**Mus musculus Pih1d2 (PIH1 domain-containing protein 2) [Q8CHR9]**

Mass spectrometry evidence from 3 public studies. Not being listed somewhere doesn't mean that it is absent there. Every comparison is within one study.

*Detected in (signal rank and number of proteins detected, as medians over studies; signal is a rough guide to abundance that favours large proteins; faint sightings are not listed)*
• round spermatids: no. 2600 of 6100 (2 studies, 2300 to 2800)
• testis: no. 5700 of 8400 (1 study)

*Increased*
• sorted male germ cells from mouse testis; early diplotene vs late pachytene spermatocytes: 2.4x (n=3)